NT5C – 5'(3')-deoxyribonucleotidase, cytosolic type, Homo sapiens [Q8TCD5] (entries 1 to 220 of 660)

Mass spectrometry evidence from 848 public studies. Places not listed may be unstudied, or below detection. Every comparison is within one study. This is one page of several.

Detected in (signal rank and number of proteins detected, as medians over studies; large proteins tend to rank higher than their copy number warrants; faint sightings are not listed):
- blood	rank 400 of 3400 (1 study)
- right atrial appendage	rank 580 of 3900 (1 study)
- jejunal enterocytes	rank 800 of 6200 (1 study)
- intestinal epithelial cell monolayers	rank 830 of 5500 (1 study)
- jejunal enteroids	rank 1100 of 6700 (1 study)
- mammary xenograft tumor (Homo sapiens with Mus musculus)	rank 1200 of 8100 (1 study)
- type 2 skeletal muscle fibers	rank 600 of 1900 (1 study)
- jejunal mucosa	rank 1100 of 6400 (1 study)
- type 1 skeletal muscle fibers	rank 600 of 1900 (1 study)
- H460 cells	rank 1100 of 6500 (1 study)
- adrenal gland	rank 1200 of 6900 (2 studies, 1100 to 1300)
- anterior lens capsule	rank 1100 of 5500 (1 study)
- brain	rank 1100 of 5100 (3 studies, 910 to 1800)
- HMy2.C1R cells	rank 1400 of 7700 (1 study)
- interventricular septum	rank 1200 of 5400 (1 study)
- stratum corneum	rank 950 of 3500 (1 study)
- skull bone marrow	rank 1100 of 4300 (1 study)
- aortic smooth muscle cells	rank 1200 of 5300 (1 study)
- myocardium	rank 1300 of 6000 (1 study)
- tonsil	rank 1200 of 5000 (1 study)
- articular chondrocytes	rank 1400 of 7200 (1 study)
- mobilized peripheral blood CD34+ cells	rank 1500 of 8300 (1 study)
- B cells	rank 1200 of 4900 (2 studies, 200 to 2200)
- retina	rank 1100 of 4100 (2 studies, 930 to 1300)
- prostate tumor orthograft (Homo sapiens with Mus musculus)	rank 970 of 3000 (1 study)
- iPSC-derived midbrain dopaminergic neurons	rank 1500 of 6800 (2 studies, 1400 to 1600)
- kidney	rank 1100 of 3900 (5 studies, 1100 to 1600)
- cerebellum	rank 1000 of 3300 (3 studies, 1000 to 1800)
- soleus muscle	rank 1300 of 4700 (2 studies, 1200 to 1300)
- right atrium	rank 1300 of 5200 (2 studies, 1200 to 1400)
- tear fluid	rank 960 of 2700 (6 studies, 520 to 1100)
- kidney tubules	rank 1300 of 5000 (1 study)
- hepatic progenitor cells	rank 1100 of 3400 (1 study)
- pheochromocytoma cells	rank 1100 of 3600 (1 study)
- bone marrow mesenchymal stromal cells	rank 1500 of 5800 (1 study)
- choroid plexus organoids	rank 1500 of 6300 (1 study)
- leukemic stem/progenitor cells	rank 1700 of 7800 (1 study)
- medulloblastoma tumor	rank 1800 of 8300 (1 study)
- left atrium	rank 1400 of 5300 (1 study)
- SW1463 cells	rank 1800 of 8600 (1 study)
- KM12C cells	rank 1600 of 6800 (1 study)
- cholangiocytes	rank 1700 of 7500 (1 study)
- coronary artery	rank 580 of 880 (1 study)
- enteroids	rank 1600 of 6300 (1 study)
- white matter	rank 1200 of 3600 (3 studies, 1100 to 1900)
- dental pulp	rank 590 of 870 (1 study)
- meningioma	rank 930 of 2100 (1 study)
- blood platelets	rank 1200 of 3700 (2 studies, 1200 to 1300)
- chronic lymphocytic leukemia cells	rank 1300 of 3800 (3 studies, 1000 to 2000)
- SaOS-2 cells	rank 1700 of 7000 (1 study)
- SK-N-SH cells (Homo sapiens with Severe acute respiratory syndrome coronavirus 2)	rank 1400 of 4600 (1 study)
- pancreatic ductal adenocarcinoma xenograft (Homo sapiens with Mus musculus)	rank 1100 of 2800 (1 study)
- pancreatic tumor	rank 1900 of 8200 (2 studies, 1800 to 2000)
- CD4+CCR6+ T cells	rank 1500 of 5000 (1 study)
- sperm	rank 1500 of 5000 (5 studies, 880 to 3800)
- tear fluid and conjunctival cells	rank 700 of 1100 (1 study)
- temporal artery	rank 1400 of 4200 (1 study)
- iPSC-derived cardiomyocytes	rank 1700 of 6200 (5 studies, 910 to 2900)
- synovial fibroblasts	rank 1700 of 6000 (1 study)
- glomeruli	rank 1400 of 4000 (2 studies, 1300 to 1500)
- medulloblastoma	rank 1900 of 7700 (2 studies, 1700 to 2100)
- lung adenocarcinoma cells	rank 1800 of 7100 (2 studies, 1300 to 2400)
- placenta barrier model	rank 1800 of 7000 (1 study)
- colorectal adenoma	rank 1600 of 5200 (2 studies, 1500 to 1700)
- differentiated neural progenitor cells	rank 1700 of 5900 (1 study)
- olfactory bulb	rank 1200 of 2700 (1 study)
- cartilage chondrocytes	rank 1200 of 3100 (1 study)
- pelvis bone marrow	rank 1700 of 5500 (1 study)
- kidney tubulointerstitium	rank 1900 of 6800 (1 study)
- subcutaneous adipose tissue	rank 1600 of 4800 (2 studies, 1400 to 1800)
- KM12SM cells	rank 1900 of 6700 (1 study)
- dermis	rank 1100 of 2500 (2 studies, 740 to 1600)
- dermal interstitial fluid	rank 820 of 1300 (1 study)
- left ventricle myocardium	rank 1200 of 2700 (2 studies, 1100 to 1300)
- breast	rank 1800 of 5900 (3 studies, 660 to 3900)
- upper respiratory tract swabs (Homo sapiens with Severe acute respiratory syndrome coronavirus 2)	rank 800 of 1200 (1 study)
- pancreatic cancer cell lines	rank 1400 of 3500 (1 study)
- neurons	rank 1800 of 5800 (1 study)
- aortic valve	rank 1400 of 3800 (1 study)
- skin tumor	rank 1900 of 6500 (1 study)
- PSN1 cells	rank 2200 of 8900 (1 study)
- intestinal organoid monolayers (Homo sapiens with microbial community)	rank 1900 of 6300 (1 study)
- skeletal muscle	rank 1300 of 3100 (8 studies, middle half 1200 to 1500)
- microglia	rank 2000 of 7200 (1 study)
- double-positive cells	rank 1800 of 5800 (1 study)
- kidney tubular epithelial cells	rank 2300 of 9200 (1 study)
- LS180 cells	rank 2500 of 11000 (1 study)
- A549 cells (Homo sapiens with Influenza B virus)	rank 1700 of 5300 (1 study)
- cardiac organoids	rank 1700 of 5200 (2 studies, 950 to 2500)
- esophagus	rank 1800 of 5800 (3 studies, 1800 to 2900)
- urinary bladder	rank 1600 of 4600 (1 study)
- LX-2 cells	rank 2100 of 7300 (2 studies, 1400 to 2800)
- right ventricle myocardium	rank 1300 of 2600 (1 study)
- bone marrow	rank 1500 of 3800 (2 studies, 1100 to 1900)
- iris	rank 1300 of 2800 (1 study)
- hepatocyte-like cells	rank 1400 of 3300 (1 study)
- JeKo-1 cells	rank 1900 of 5500 (1 study)
- colorectal cancer organoids	rank 2000 of 6200 (3 studies, 1800 to 2300)
- iPSC-derived microglia	rank 2100 of 6700 (2 studies, 1400 to 2700)
- Ramos cells	rank 1900 of 5500 (4 studies, 1000 to 2100)
- myotubes	rank 1800 of 4800 (1 study)
- MEG-01 cells	rank 2200 of 7300 (2 studies, 980 to 3400)
- SW620 cells	rank 2100 of 6700 (4 studies, 1300 to 2800)
- peripheral blood leukocytes	rank 1600 of 4100 (1 study)
- LPS141 cells	rank 2100 of 6600 (1 study)
- A549-ACE2 cells (Homo sapiens with Severe acute respiratory syndrome-related coronavirus)	rank 1900 of 5700 (1 study)
- 22Rv1 cells	rank 1900 of 5200 (7 studies, 1200 to 2800)
- left ventricle	rank 1800 of 5000 (5 studies, 1500 to 2500)
- urine	rank 1200 of 2100 (4 studies, 810 to 1500)
- kidney cortex	rank 1800 of 4600 (2 studies, 1600 to 1900)
- HD-MB03 cells	rank 1700 of 4300 (2 studies, 1400 to 2000)
- pancreas	rank 2000 of 6200 (3 studies, 1700 to 2800)
- thyroid	rank 1100 of 1900 (1 study)
- brainstem	rank 1700 of 4000 (1 study)
- dental pulp stem cells	rank 1700 of 4400 (1 study)
- hESC-derived organoids	rank 2200 of 7200 (1 study)
- rectal cancer	rank 1700 of 4000 (1 study)
- prostate cancer cells	rank 2600 of 9600 (1 study)
- mitral valve	rank 1400 of 3000 (1 study)
- colon goblet cells	rank 2200 of 6800 (1 study)
- AsPC-1 cells	rank 2000 of 5300 (2 studies, 1800 to 2200)
- 1321N1 cells	rank 2800 of 11000 (1 study)
- OCI-AML3 cells	rank 1800 of 4300 (3 studies, 1700 to 2400)
- NCI-H660 cells	rank 2700 of 9500 (1 study)
- Ewing sarcoma xenograft tumors (Homo sapiens with Mus musculus)	rank 2000 of 5600 (1 study)
- OV81.2 cells	rank 2300 of 7200 (1 study)
- heart left ventricle	rank 2300 of 6800 (2 studies, 1900 to 2600)
- femoral artery	rank 1700 of 3600 (1 study)
- ovary	rank 1700 of 3600 (2 studies, 1200 to 2100)
- SK-MEL-2 cells	rank 2300 of 6600 (1 study)
- thyroid gland	rank 1800 of 4100 (2 studies, 1700 to 1900)
- MelJuSo cells	rank 2000 of 5000 (2 studies, 1700 to 2300)
- telencephalic organoids	rank 2200 of 5900 (1 study)
- U2OS cells	rank 2300 of 6600 (13 studies, middle half 1900 to 3600)
- neural progenitor cells	rank 2300 of 6500 (4 studies, 1400 to 3200)
- oral squamous cell carcinoma	rank 1900 of 4600 (1 study)
- regulatory T cells	rank 1600 of 3100 (1 study)
- stem cell-derived cerebral organoids	rank 2100 of 5600 (1 study)
- HFF-1 cells	rank 2300 of 6500 (2 studies, 2000 to 2600)
- lentoid bodies	rank 2700 of 8700 (1 study)
- TT cells	rank 2600 of 8100 (1 study)
- occipital artery	rank 1900 of 4200 (1 study)
- Calu-3 cells (Homo sapiens with Severe acute respiratory syndrome coronavirus 2)	rank 2500 of 7400 (3 studies, 2400 to 4100)
- nasal epithelium ALI culture	rank 1900 of 4300 (1 study)
- thrombus	rank 1400 of 2300 (1 study)
- LNCaP cells	rank 2300 of 6400 (4 studies, 2300 to 4200)
- naive T cells	rank 2100 of 5400 (1 study)
- HT-29 cells	rank 2700 of 8300 (4 studies, 2200 to 3400)
- liver metastasis	rank 2500 of 7000 (1 study)
- cancer-associated fibroblasts	rank 2400 of 6700 (2 studies, 2200 to 2600)
- bronchial epithelial cells (Homo sapiens with Severe acute respiratory syndrome-related coronavirus)	rank 2200 of 5400 (1 study)
- HBEC3-KT cells	rank 2000 of 4600 (1 study)
- stem cell-derived islets	rank 2000 of 4700 (1 study)
- AML blasts	rank 2300 of 5800 (2 studies, 2000 to 2500)
- bone marrow mesenchymal progenitor cells	rank 1700 of 3500 (1 study)
- BT40 cells	rank 2000 of 4600 (1 study)
- MCF7 and T47D cells	rank 2600 of 7400 (1 study)
- platelets	rank 1800 of 3500 (4 studies, 920 to 1900)
- limbal epithelial stem cells	rank 1900 of 4100 (1 study)
- diffuse intrinsic pontine glioma cells	rank 1700 of 3300 (1 study)
- left atrial appendage	rank 1400 of 2200 (1 study)
- ChiPS4 cells	rank 1900 of 3900 (1 study)
- meninges	rank 1700 of 3100 (1 study)
- skin mast cells	rank 1600 of 2900 (1 study)
- neuroblastoma cells	rank 1900 of 3800 (1 study)
- peripheral blood mononuclear cells	rank 2400 of 6300 (3 studies, 2000 to 2400)
- HCT116 cells	rank 2300 of 5700 (28 studies, middle half 1900 to 2800)
- frontal cortex	rank 2000 of 4100 (3 studies, 1300 to 3100)
- QBI-293 cells	rank 2500 of 7000 (1 study)
- CD3+ T cells	rank 1700 of 3100 (1 study)
- prostate cancer organoids	rank 2600 of 7100 (1 study)
- substantia nigra	rank 2200 of 5000 (2 studies, 1800 to 2600)
- monocytes	rank 1700 of 3200 (1 study)
- prostate	rank 2100 of 4700 (2 studies, 1400 to 2800)
- COR-L24 cells	rank 2800 of 8500 (1 study)
- bone marrow mesenchymal stem cells	rank 2000 of 4400 (2 studies, 760 to 3300)
- epidermis of skin equivalent	rank 1900 of 3700 (1 study)
- iPSC-derived cardiomyocyte differentiation culture	rank 2000 of 4400 (1 study)
- iPSC-derived myoblasts	rank 2300 of 5700 (1 study)
- iPSC-derived retinal pigment epithelium	rank 2700 of 7600 (1 study)
- perirhinal cortex	rank 2200 of 4900 (1 study)
- cancer cell lines	rank 2600 of 6900 (2 studies, 2400 to 2800)
- DLD-1 cells	rank 2600 of 6800 (4 studies, 1800 to 3300)
- HEK293T cells (Homo sapiens with Severe acute respiratory syndrome coronavirus 2)	rank 2200 of 5200 (1 study)
- nasal epithelium ALI culture (Homo sapiens with Severe acute respiratory syndrome coronavirus 2)	rank 2000 of 4300 (1 study)
- pericytes	rank 2500 of 6500 (1 study)
- pancreatic stellate cells	rank 2000 of 4200 (1 study)
- foreskin fibroblasts	rank 2600 of 7200 (1 study)
- BE(2)-C cells	rank 2700 of 7400 (1 study)
- ovarian tumor	rank 2700 of 7300 (3 studies, 2300 to 3300)
- cerebral organoids	rank 2500 of 6500 (6 studies, 1200 to 3900)
- tumor interstitial fluid	rank 1500 of 2200 (1 study)
- A431 cells	rank 2800 of 7900 (3 studies, 1300 to 5300)
- gastric cancer cell lines	rank 2800 of 7500 (1 study)
- colon organoids	rank 2300 of 5400 (2 studies, 2200 to 2500)
- trophectoderm-like cells	rank 3000 of 8600 (1 study)
- melanoma tumor	rank 1700 of 2700 (1 study)
- induced regulatory T cells	rank 1900 of 3500 (1 study)
- MDA-MB-468 cells	rank 2600 of 6700 (3 studies, 2500 to 3500)
- SK-HEP-1 cells	rank 1900 of 3600 (1 study)
- cultured adipocytes	rank 2500 of 6000 (1 study)
- Capan-2 cells	rank 2200 of 4900 (1 study)
- lung	rank 2800 of 7300 (4 studies, 1500 to 3900)
- melanoma	rank 2500 of 6100 (2 studies, 1800 to 3200)
- iPSC-derived macrophages	rank 2800 of 7200 (2 studies, 2700 to 2800)
- VL-17A cells	rank 2500 of 6100 (1 study)
- A549 cells (Homo sapiens with Influenza A virus)	rank 2400 of 5600 (3 studies, 2000 to 3300)
- pancreatic islets	rank 2500 of 5800 (2 studies, 2400 to 2500)
- EGI-1 cells	rank 2500 of 5800 (1 study)
- HepaRG cells	rank 1600 of 2400 (1 study)
- ACHN cells	rank 1900 of 3400 (1 study)
- breast tumor	rank 2300 of 4900 (3 studies, 2200 to 3100)
- adipocytes	rank 2000 of 3700 (2 studies)
- cardiac fibroblasts	rank 2100 of 3900 (1 study)
- bronchial epithelial cells (Homo sapiens with Severe acute respiratory syndrome coronavirus 2)	rank 2400 of 5400 (1 study)
- WM239A cells	rank 2800 of 7200 (1 study)
- HEK293A cells	rank 2200 of 4400 (1 study)
- OKF6/TERT1 cells	rank 2100 of 4100 (1 study)
- A-498 cells	rank 2400 of 5300 (2 studies, 1800 to 3000)
- trigeminal ganglion	rank 1600 of 2300 (1 study)